== Danio rerio Ran GTPase-activating protein 1 (rangap1a) ==

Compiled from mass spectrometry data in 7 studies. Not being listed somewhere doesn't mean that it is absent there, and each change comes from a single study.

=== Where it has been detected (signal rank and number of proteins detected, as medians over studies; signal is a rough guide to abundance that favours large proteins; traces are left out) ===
• sperm — no. 900 of 4700 (1 study)
• atrium — no. 1000 of 5300 (1 study)
• PAC2 cells — no. 1200 of 6400 (1 study)
• embryo — no. 950 of 3800 (1 study)
• ventricle — no. 1100 of 5000 (1 study)
• liver — no. 1700 of 5200 (1 study)
• endothelial cells — no. 1200 of 2000 (1 study)
• larval trunk — no. 2300 of 5700 (1 study)

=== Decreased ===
• day 28 (late stationary phase) vs day 4 (early exponential phase), in zebrafish PAC2 embryonic cell line cultured cells: 1.6× (n=3)
• day 18 (early stationary phase) vs day 7 (mid-exponential phase), in zebrafish PAC2 embryonic cell line cultured cells: 1.6× (n=3)